Title: Mus musculus Soluble scavenger receptor cysteine-rich domain-containing protein SSC5D (Ssc5d)

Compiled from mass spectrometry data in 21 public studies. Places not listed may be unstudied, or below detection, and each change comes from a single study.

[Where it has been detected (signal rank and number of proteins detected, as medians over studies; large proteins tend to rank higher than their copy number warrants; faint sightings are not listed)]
  tendon	#1100 of 3000 (2 studies, 380 to 1800)
  thoracic aorta	#2200 of 7900 (1 study)
  skeletal muscle	#2400 of 5100 (2 studies, 2200 to 2700)
  forepaw	#2400 of 3500 (1 study)
  podocytes	#3700 of 7400 (1 study)
  lung	#4000 of 7700 (2 studies, 3900 to 4200)
  diaphragm	#3800 of 6100 (1 study)
  lung fibroblasts	#4500 of 7100 (1 study)
  fibroblasts	#5200 of 7900 (1 study)
  colon	#6000 of 8800 (1 study)

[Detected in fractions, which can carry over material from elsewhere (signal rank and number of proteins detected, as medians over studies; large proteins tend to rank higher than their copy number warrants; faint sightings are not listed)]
  tail tendon, soluble fraction	#380 of 2600 (1 study)

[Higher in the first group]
  conditioned medium of lethally irradiated mouse 3T3-J2 fibroblast feeder cells | low-quality vs standard-quality feeder layer, medium at 6 h | 9.2× (n=3)
  conditioned medium of lethally irradiated mouse 3T3-J2 fibroblast feeder cells | low-quality vs standard-quality feeder layer, medium at 16 h | 2.5× (n=3)
  secreted proteins in concentrated culture supernatant of mouse 9091 pancreatic cancer cells | trametinib plus nintedanib (3 days) vs untreated | 16× (n=3)
  secreted proteins in concentrated culture supernatant of mouse 9091 pancreatic cancer cells | trametinib plus nintedanib (7 days) vs untreated | 6.2× (n=3)

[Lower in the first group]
  small extracellular vesicles from mouse brain endothelial cells | 1 µM angiotensin II vs control | 2.4× (n=3)
  tibial cortical bone of adult male C57BL/6JCrl mice with bone marrow removed | adenine-induced chronic kidney disease vs control diet, both vehicle-treated | 2.7× (n=5)
  sciatic nerve of 4-week-old female mice | spared nerve injury vs sham surgery, 14 days after | 1.6× (n=5)
  back skin of adult mice | imiquimod with vehicle gel vs vehicle gel only | 1.6× (n=6)

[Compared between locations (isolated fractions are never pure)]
  soleus muscle of mice, dissected into parts | tendon vs central muscle | quantified only in tendon (n=4)
  soleus muscle of mice, dissected into parts | tendon vs muscle-tendon junction | 4.1× higher (n=4)

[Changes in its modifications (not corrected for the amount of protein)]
  T1205 O-GalNAc glycosylation (Q8BV57): submandibular gland of six-month-old male mice | Galnt3 knockout vs wild type | 1.8× higher (n=2)
  T1210 O-GalNAc glycosylation (Q8BV57): submandibular gland of six-month-old male mice | Galnt3 knockout vs wild type | 1.6× higher (n=2)
  T450 O-GalNAc glycosylation (Q8BV57): submandibular gland of six-month-old male mice | Galnt3 knockout vs wild type | 1.3× higher (n=2)
  T746 O-GalNAc glycosylation (Q8BV57): submandibular gland of six-month-old male mice | Galnt3 knockout vs wild type | 1.3× higher (n=2)